== Ovis aries JEQ12_014878, L-lactate dehydrogenase ==

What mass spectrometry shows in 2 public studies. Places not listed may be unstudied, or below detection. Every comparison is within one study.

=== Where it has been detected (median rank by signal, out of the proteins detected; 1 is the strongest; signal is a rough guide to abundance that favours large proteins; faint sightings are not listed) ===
* lymphatic muscle cells	no. 170 of 770 (1 study)

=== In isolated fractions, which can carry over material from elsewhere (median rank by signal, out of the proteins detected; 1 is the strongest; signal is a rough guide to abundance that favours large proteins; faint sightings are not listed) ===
* amniotic epithelial cells, microvesicle-depleted culture medium	no. 32 of 2100 (1 study)
* amniotic epithelial cells, culture medium	no. 64 of 2400 (1 study)